# LOC100815850 Ribosomal_S7 domain-containing protein in Glycine max [I1L2H4]

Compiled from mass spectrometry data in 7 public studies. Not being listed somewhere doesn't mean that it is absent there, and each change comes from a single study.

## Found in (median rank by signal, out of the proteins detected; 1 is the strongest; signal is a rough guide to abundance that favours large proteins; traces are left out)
* radicle: #53 of 3100 (1 study)
* leaf: #250 of 1900 (3 studies, 240 to 380)
* tofu: #330 of 1300 (1 study)
* leaf (Glycine max with Tetranychus urticae): #320 of 840 (1 study)
* alternative protein food: #1300 of 4300 (1 study)
* root: #2400 of 5500 (1 study)